Title: LRRC41 – Leucine rich repeat containing 41, Chlorocebus sabaeus [A0A0D9S7E5]

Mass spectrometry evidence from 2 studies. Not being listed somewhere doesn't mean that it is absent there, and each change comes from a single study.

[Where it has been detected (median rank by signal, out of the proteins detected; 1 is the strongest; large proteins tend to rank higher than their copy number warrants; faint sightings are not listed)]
  Vero E6 cells; no. 1800 of 6100 (1 study)
  Vero E6 cells (Chlorocebus sabaeus with Severe acute respiratory syndrome coronavirus 2); no. 2500 of 6100 (1 study)
  COS-7 cells; no. 4000 of 7900 (1 study)

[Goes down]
  SARS-CoV-2 infection (24 h) vs mock — Vero E6 African green monkey kidney cells — 1.3× (n=3)